VIT_11s0016g00900 (aldehyde dehydrogenase (NAD(+))) in Vitis vinifera

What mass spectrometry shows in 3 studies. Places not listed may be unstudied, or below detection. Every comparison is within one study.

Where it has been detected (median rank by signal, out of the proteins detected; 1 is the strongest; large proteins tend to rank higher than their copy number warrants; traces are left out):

* berry skin (Vitis vinifera with Vitis berlandieri with Vitis riparia); #170 of 1000 (1 study)
* berry skin; #200 of 1000 (1 study)
* berry skin (Vitis vinifera with Vitis labrusca); #210 of 820 (1 study)
* berry mesocarp; #320 of 1400 (1 study)
* leaf; #530 of 2900 (1 study)
* leaf (Vitis vinifera with Grapevine red blotch virus); #540 of 3000 (1 study)
* young leaf; #610 of 2400 (1 study)
* young leaf (Vitis vinifera with Grapevine red blotch virus); #610 of 2400 (1 study)
* leaf petiole (Vitis vinifera with Grapevine red blotch virus); #1100 of 4000 (1 study)
* leaf petiole; #2000 of 3900 (1 study)

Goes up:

* veraison vs pre-veraison — berry mesocarp of Niagara Rosada grapevine — 1.8-fold (n=3)
* post-veraison vs pre-veraison — berry mesocarp of Niagara Rosada grapevine — 1.6-fold (n=3)